# NVIE_007040 – Methyltransferase type 12, Nitrososphaera viennensis

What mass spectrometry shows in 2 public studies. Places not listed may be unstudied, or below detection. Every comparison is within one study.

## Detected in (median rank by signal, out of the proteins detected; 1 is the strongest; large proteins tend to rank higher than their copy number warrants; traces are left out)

  cultured cells [#430 of 1100 (2 studies, 390 to 470)]

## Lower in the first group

  0.1 mM vs 2 mM inorganic carbon, with catalase, in Nitrososphaera viennensis strain EN76 cultures: 2-fold (n=9)
  0 mM vs 0.25 mM inorganic carbon, with pyruvate, in Nitrososphaera viennensis strain EN76 cultures: 1.9-fold (n=5)
  0.1 mM vs 0.25 mM inorganic carbon, with pyruvate, in Nitrososphaera viennensis strain EN76 cultures: 1.9-fold (n=5)